== Pfdn5 (Probable prefoldin subunit 5) in Drosophila melanogaster ==

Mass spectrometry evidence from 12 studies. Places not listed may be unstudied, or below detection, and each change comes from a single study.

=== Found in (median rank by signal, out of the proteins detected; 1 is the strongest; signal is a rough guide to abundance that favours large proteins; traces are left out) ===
- testis: rank 580 of 5700 (1 study)
- preblastoderm embryo extract: rank 480 of 2500 (1 study)
- embryo: rank 490 of 1600 (1 study)
- S2R+ cells: rank 1000 of 4200 (1 study)
- S2 cells: rank 580 of 1400 (1 study)
- larva: rank 1100 of 5100 (2 studies, 1100 to 1200)
- S2 cells (Drosophila melanogaster with Cricket paralysis virus): rank 600 of 1400 (1 study)
- prepupa: rank 1700 of 6900 (1 study)
- whole body: rank 1900 of 4900 (2 studies, 1300 to 2600)
- head: rank 2500 of 5300 (3 studies, 1900 to 4200)

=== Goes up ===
- salm knockdown vs wild type, in indirect flight muscles of adult Drosophila melanogaster: 1.7x (n=2)

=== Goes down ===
- POLγ exonuclease-deficient mtDNA mutator vs tamas wild-type control, in fat body of third instar Drosophila melanogaster larvae: 1.5x (n=4)
- Fl(2)d knockdown vs lacZ control knockdown, in Drosophila S2R+ cells: 1.6x (n=4)

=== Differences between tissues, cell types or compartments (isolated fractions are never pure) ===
- jump muscle vs flight muscle, in Drosophila melanogaster: 2.2x higher (n=2)